N-acetyl-gamma-glutamyl-phosphate reductase (argC) in Akkermansia muciniphila

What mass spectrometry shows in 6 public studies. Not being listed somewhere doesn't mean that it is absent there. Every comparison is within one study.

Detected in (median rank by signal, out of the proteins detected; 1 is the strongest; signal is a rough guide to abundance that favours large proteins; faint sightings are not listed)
cultured cells — #440 of 1400 (4 studies, 340 to 560)
feces (Mus musculus with Bacteroides caecimuris with Akkermansia muciniphila) — #2500 of 3900 (1 study)

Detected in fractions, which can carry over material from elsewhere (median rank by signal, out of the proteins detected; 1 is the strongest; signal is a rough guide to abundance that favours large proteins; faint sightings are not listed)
cultured cells, EV-free supernatant — #190 of 1000 (1 study)

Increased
added Akkermansia muciniphila vs Bacteroides caecimuris alone, in control mice [feces of gnotobiotic mice colonized with Bacteroides caecimuris]: quantified only in wild type, +Akkermansia (n=6)
added Akkermansia muciniphila vs Bacteroides caecimuris alone, in Hsp60-deleted mice [feces of gnotobiotic mice colonized with Bacteroides caecimuris]: quantified only in Hsp60 deletion, +Akkermansia (n=6)

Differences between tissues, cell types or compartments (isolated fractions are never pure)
extracellular vesicles vs EV-free supernatant [secreted fractions of Akkermansia muciniphila culture medium]: 520x lower (n=3)